Saccharomyces cerevisiae Heat shock protein SSC3, mitochondrial (ECM10)

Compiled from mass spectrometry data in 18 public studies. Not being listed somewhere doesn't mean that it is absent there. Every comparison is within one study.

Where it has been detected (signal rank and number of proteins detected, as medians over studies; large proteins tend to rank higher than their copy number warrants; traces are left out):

• cultured cells; no. 1300 of 3600 (17 studies, middle half 240 to 1700)

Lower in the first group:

• Saccharomyces cerevisiae cells | 2 h recovery vs YPE growth, wild type | 1.5x (n=3)
• whole cells of Saccharomyces cerevisiae strain BY4741 | oleate vs glucose as carbon source | 2.2x (n=4)